# Mus musculus Vti1a – Vesicle transport through interaction with t-SNAREs homolog 1A

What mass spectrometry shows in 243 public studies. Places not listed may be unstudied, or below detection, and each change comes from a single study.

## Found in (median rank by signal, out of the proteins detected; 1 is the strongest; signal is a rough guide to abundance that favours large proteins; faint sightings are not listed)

* intestinal crypts [rank 740 of 4100 (1 study)]
* mast cells [rank 1100 of 6600 (1 study)]
* gonadal white adipocytes [rank 1300 of 7600 (1 study)]
* mini-oocytes [rank 1400 of 6000 (1 study)]
* full-grown oocytes [rank 1300 of 4200 (1 study)]
* immortalized macrophages [rank 1000 of 1900 (1 study)]
* bone marrow inflammatory monocytes [rank 1900 of 6700 (1 study)]
* pancreatic cancer cells [rank 2100 of 7100 (1 study)]
* dentate gyrus [rank 1600 of 3800 (2 studies, 1400 to 1700)]
* primary neurons [rank 2400 of 9200 (1 study)]
* cerebellum [rank 2200 of 6600 (3 studies, 1500 to 3300)]
* intestine [rank 2400 of 7800 (2 studies, 2200 to 2700)]
* cultured hippocampal neurons [rank 1900 of 4400 (1 study)]
* retina [rank 2300 of 6100 (3 studies, 2100 to 3900)]
* prefrontal cortex [rank 2400 of 6200 (3 studies, 2000 to 3600)]
* mixed forebrain culture [rank 1700 of 3300 (1 study)]
* cortex [rank 2500 of 6700 (1 study)]
* BMA3.1A7 cells [rank 2300 of 5500 (1 study)]
* cerebral microvessels [rank 1500 of 2300 (1 study)]
* peritoneal macrophages [rank 2600 of 6800 (1 study)]
* oocytes and preimplantation embryos [rank 1600 of 2600 (1 study)]
* cultured microglia [rank 2700 of 7000 (1 study)]
* J774A.1 cells [rank 2500 of 5900 (1 study)]
* soleus muscle [rank 2300 of 4800 (1 study)]
* striatum [rank 2700 of 6500 (5 studies, 1100 to 3200)]
* liver-recruited macrophages [rank 2300 of 4600 (1 study)]
* liver sinusoidal endothelial cells [rank 2700 of 6500 (1 study)]
* kidney tubules [rank 2800 of 6600 (1 study)]
* hematopoietic progenitor cells [rank 2800 of 6600 (1 study)]
* cerebral cortex [rank 2800 of 6600 (9 studies, middle half 2700 to 3400)]
* Paneth cells (Mus musculus with Salmonella enterica) [rank 2400 of 4600 (1 study)]
* AML12 cells [rank 2700 of 5800 (2 studies, 2400 to 2900)]
* RAW264.7 cells [rank 2700 of 5700 (2 studies, 2200 to 3200)]
* bone marrow-derived macrophages [rank 2900 of 6300 (6 studies, 1400 to 4300)]
* Paneth cells [rank 2400 of 4600 (1 study)]
* pancreas [rank 3100 of 7400 (2 studies, 3000 to 3200)]
* intestinal epithelial cells [rank 3100 of 7300 (1 study)]
* macrophages [rank 2700 of 5500 (2 studies, 2700 to 2800)]
* subcutaneous white adipose tissue [rank 3100 of 7100 (2 studies, 3000 to 3200)]
* oocytes [rank 2300 of 3700 (3 studies, 1500 to 3500)]
* lung tumor [rank 2800 of 5500 (1 study)]
* brain [rank 2900 of 6000 (24 studies, middle half 2600 to 3300)]
* hippocampus [rank 2700 of 5100 (24 studies, middle half 2300 to 3100)]
* immortalized bone marrow-derived macrophages [rank 2800 of 5600 (2 studies, 2400 to 3300)]
* small cell lung cancer cells [rank 2900 of 5700 (1 study)]
* leukemia stem cells [rank 3000 of 6100 (2 studies, 1500 to 4500)]
* BV-2 cells [rank 3300 of 7100 (2 studies, 2500 to 4000)]
* fibroblasts [rank 3500 of 7900 (1 study)]
* late 2-cell embryo [rank 2800 of 5200 (2 studies)]
* colon epithelium (Mus musculus with Citrobacter rodentium) [rank 3100 of 6300 (1 study)]
* femur [rank 3100 of 6200 (1 study)]
* spinal cord stem cell cultures [rank 3400 of 7700 (1 study)]
* hypothalamus [rank 3200 of 6700 (4 studies, 2400 to 3600)]
* thalamus [rank 3700 of 8800 (1 study)]
* hepatocytes [rank 2900 of 5300 (2 studies, 1900 to 3900)]
* C2C12 myotubes [rank 3000 of 5300 (2 studies, 2400 to 3500)]
* activated CD4+ T cells [rank 2800 of 4600 (2 studies, 2500 to 3000)]
* pancreatic islets [rank 3700 of 8400 (3 studies, 3000 to 3800)]
* glomerulus [rank 3300 of 6300 (3 studies, 2700 to 4200)]
* epididymal white adipose tissue [rank 3400 of 6700 (2 studies, 2700 to 4100)]
* circle of Willis [rank 2600 of 4000 (1 study)]
* stomach [rank 3700 of 7700 (3 studies, 3600 to 3700)]
* hepatoma cells [rank 3900 of 8600 (1 study)]
* late 1-cell embryo [rank 3100 of 5200 (2 studies, 3000 to 3300)]
* CD4+ T cells [rank 3700 of 7100 (5 studies, 3400 to 4800)]
* MII oocytes [rank 3200 of 5200 (2 studies, 2900 to 3400)]
* cancer-associated fibroblasts [rank 3200 of 5500 (1 study)]
* lung [rank 3600 of 6600 (9 studies, middle half 3100 to 4200)]
* kidney [rank 3600 of 6700 (9 studies, middle half 3200 to 4000)]
* NIH-3T3 cells [rank 3700 of 6800 (3 studies, 2700 to 3900)]
* colon epithelial cells [rank 3700 of 6800 (3 studies, 2500 to 5400)]
* brown adipose tissue [rank 3500 of 6000 (4 studies, 2900 to 4300)]
* morula [rank 2900 of 4300 (2 studies, 2300 to 3600)]
* dorsal root ganglion [rank 4200 of 8800 (2 studies, 3400 to 5100)]
* brain endothelial cells [rank 3400 of 5500 (3 studies, 2100 to 3500)]
* Ba/F3 cells [rank 3300 of 5300 (2 studies, 3200 to 3500)]
* hippocampal neurons [rank 3900 of 7300 (2 studies, 3500 to 4300)]
* MEF cells [rank 3300 of 5100 (1 study)]
* microglia [rank 3800 of 7000 (5 studies, 2900 to 6200)]
* forebrain excitatory neurons [rank 3200 of 4700 (1 study)]
* colon [rank 4400 of 8800 (3 studies, 2800 to 5900)]
* forebrain [rank 4000 of 7600 (1 study)]
* spleen [rank 4200 of 8200 (6 studies, 2900 to 5500)]
* forearm bone [rank 3700 of 6400 (1 study)]
* kidney glomerulus [rank 4400 of 8800 (1 study)]
* gonadal adipose tissue [rank 3800 of 6400 (1 study)]
* mIMCD3 cells [rank 3500 of 5500 (1 study)]
* pelvis [rank 3700 of 6100 (1 study)]
* heart [rank 3600 of 5900 (5 studies, 3000 to 4100)]
* large intestine [rank 4100 of 7300 (1 study)]
* B16 cells [rank 3600 of 5600 (1 study)]
* cortical neurons [rank 4000 of 6900 (3 studies, 3500 to 4200)]
* Th2 cells [rank 4100 of 7200 (2 studies, 3300 to 4800)]
* mammary xenograft tumor (Homo sapiens with Mus musculus) [rank 4300 of 8100 (1 study)]
* liver [rank 4000 of 6500 (16 studies, middle half 3700 to 4500)]
* Neuro-2a cells [rank 4200 of 7200 (2 studies, 3800 to 4600)]
* IMG microglial cells [rank 4300 of 7300 (1 study)]
* cardiac outflow tract [rank 4000 of 6200 (1 study)]
* skeletal muscle [rank 4400 of 7500 (2 studies, 3300 to 5500)]
* CD8+ T cells [rank 4200 of 6900 (8 studies, middle half 3700 to 4500)]
* embryonic fibroblasts [rank 4400 of 7300 (8 studies, middle half 4000 to 4700)]
* thymus [rank 4600 of 8000 (1 study)]
* sciatic nerve [rank 4300 of 7000 (3 studies, 3600 to 4900)]
* subcutaneous adipose tissue [rank 4900 of 8700 (1 study)]
* visceral adipose tissue [rank 4900 of 8700 (1 study)]
* γδT17 cells [rank 4100 of 6100 (1 study)]
* Hepa 1-6 cells [rank 4600 of 7800 (1 study)]
* cytotoxic T cells [rank 4400 of 6800 (2 studies, 4400 to 4500)]
* thoracic aorta [rank 4800 of 7900 (1 study)]
* astrocytes [rank 4400 of 6200 (1 study)]
* activated B cells [rank 4900 of 7800 (2 studies, 3900 to 5900)]
* spinal cord macrophages [rank 5100 of 8400 (1 study)]
* lymph node T cells [rank 4800 of 7000 (1 study)]
* glomeruli [rank 5700 of 9700 (1 study)]
* blood progenitor cells [rank 5300 of 8300 (1 study)]
* ML-1 cells [rank 4900 of 7000 (1 study)]
* B cells [rank 5200 of 7500 (1 study)]
* testis [rank 5800 of 8900 (2 studies, 4900 to 6700)]

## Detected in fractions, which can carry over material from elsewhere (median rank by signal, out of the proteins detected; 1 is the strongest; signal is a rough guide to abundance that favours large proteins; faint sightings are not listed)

* bone marrow-derived dendritic cells, phagosomes [rank 390 of 2300 (1 study)]
* brain microvessels, microvascular fragments [rank 1200 of 9100 (1 study)]
* bone marrow-derived macrophages, phagosomes [rank 590 of 2100 (1 study)]
* brain endothelial cells, extracellular vesicles [rank 1500 of 4900 (1 study)]
* hippocampus, synaptosomes [rank 2000 of 8100 (1 study)]
* cerebral cortex, synaptosomes [rank 2200 of 8100 (1 study)]
* hippocampus, cytosol [rank 2200 of 7800 (1 study)]
* bone marrow, membranes [rank 2500 of 8500 (1 study)]

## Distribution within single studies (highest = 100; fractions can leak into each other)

* brain 100, kidney 63, liver 45
* brain 100, kidney 78, small intestine 60, subcutaneous white adipose tissue 57, down to liver 23
* sciatic nerve 100, dorsal spinal cord 88, dorsal root ganglion 54, paw skin 36

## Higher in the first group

* Myc knockout vs control [splenic follicular B cells from mice, sorted and activated in culture with anti-IgM and IL-4 for 24 h]: 1.7-fold (n=3)
* activated vs naive [primary B cells from mouse lymph nodes]: 3.2-fold (n=3)
* LPS and IL-4 (24 h) vs naive [CD19+ B cells sorted from lymph nodes of adult C57BL/6 mice]: 2.3-fold (n=3)
* anti-CD40 (40 h) vs naive [B cells purified from lymph nodes of adult C57BL/6 mice]: 2-fold (n=3)
* anti-CD40 + IL-4 (40 h) vs naive [B cells purified from lymph nodes of adult C57BL/6 mice]: 3.7-fold (n=3)
* anti-IgM + anti-CD40 (40 h) vs naive [B cells purified from lymph nodes of adult C57BL/6 mice]: 1.8-fold (n=3)
* anti-IgM + anti-CD40 + IL-4 (40 h) vs naive [B cells purified from lymph nodes of adult C57BL/6 mice]: 2.1-fold (n=3)
* anti-IgM + IL-4 (40 h) vs naive [B cells purified from lymph nodes of adult C57BL/6 mice]: 2.8-fold (n=3)
* Compound 27 Elovl1 inhibitor (7 days) vs vehicle [membrane fraction of bone marrow cells from INR leukemic mice co-cultured with bone marrow endothelial cells]: 1.5-fold (n=3)
* CRM12 C. rodentium-attached cells (6 dpi) vs uninfected [EpCAM+ colonic epithelial cells sorted from distal colon of C57BL/6 mice]: 1.4-fold (n=3)
* day 3 vs day 0 of reprogramming, wild-type [mouse embryonic fibroblasts and early iPSC colonies during reprogramming with Yamanaka factors]: 3.1-fold (n=3)
* 2i + LIF medium vs serum + LIF medium [46C mouse embryonic stem cells]: 1.6-fold (n=2)
* 6-AN/Cys@ZIF-8 (24 h) vs untreated [mouse Hepa1-6 hepatoma cells]: 1.5-fold (n=4)
* hepatocyte Tsc1 knockout with RagA GTP vs wild type [livers of adult female mice after 24 h fasting]: 1.3-fold (n=4)
* C26 tumour-bearing cachexia vs PBS control, both vehicle-treated [liver of adult male CD2F1 mice]: 1.5-fold (n=4)
* IgE and IL-4 vs untreated [cultured primary mouse mast cells]: 1.6-fold (n=4)
* osmotic stress (sucrose 450 mosm/L, 24 h) vs control medium, both mock transfected [mouse embryonic fibroblast (MEF) cells]: 1.6-fold (n=5)
* osmotic stress (sucrose 450 mosm/L, 24 h) vs control medium, both Bpgm knockdown [mouse embryonic fibroblast (MEF) cells]: 2-fold (n=5)
* valinomycin vs vehicle [mouse NIH-3T3 fibroblasts]: quantified only in Valinomycin (n=3)
* postnatal day 5 vs day 2 [oocytes isolated from mouse ovaries]: 1.7-fold (n=6)
* postnatal day 15 vs day 10 [oocytes isolated from mouse ovaries]: 1.7-fold (n=6)

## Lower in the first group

* CGI-58 ASO vs control ASO, both on CDAHFD [liver of mice fed a choline-deficient, L-amino acid-defined, high-fat diet]: 1.6-fold (n=6)
* 24 h 2D culture of primary hepatocytes vs whole liver [primary hepatocytes isolated from liver of adult male C57BL/6NTac mice and 2D-cultured vs liver of adult male C57BL/6NTac mice]: 3.8-fold (n=8)
* zygotene vs leptotene spermatocytes [sorted male germ cells from mouse testis]: quantified only in Leptotene (n=3)

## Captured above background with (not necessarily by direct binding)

* LysoTag (L+) lysosome IP vs control (L-) IP [lysosome immunoprecipitates from liver of adult mice]: 33-fold (n=3)

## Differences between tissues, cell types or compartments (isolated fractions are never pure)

* cerebellum vs frontal cortex [Mus musculus]: 1.7-fold lower (n=8)
* dorsal spinal cord vs dorsal root ganglia [Mus musculus]: 1.6-fold higher (n=6)
* kidney vs brain [Mus musculus]: 1.6-fold lower (n=2)
* kidney vs liver, ZT4 [Mus musculus nuclear extract]: 3.6-fold higher (n=3)
* kidney vs liver, ZT7 [Mus musculus nuclear extract]: 2.1-fold higher (n=3)
* liver vs brain [Mus musculus]: 2.2-fold lower (n=2)

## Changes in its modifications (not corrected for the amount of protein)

* Y136 phosphotyrosine (O89116): Fgfr2 lacking exon 18 vs full-length Fgfr2 [mouse NMuMG mammary epithelial cells stably expressing the indicated construct]: quantified only in Fgfr2-FL (n=3)
* Y95 phosphotyrosine (O89116): Fgfr2 lacking exon 18 vs full-length Fgfr2 [mouse NMuMG mammary epithelial cells stably expressing the indicated construct]: 3.1-fold lower (n=3)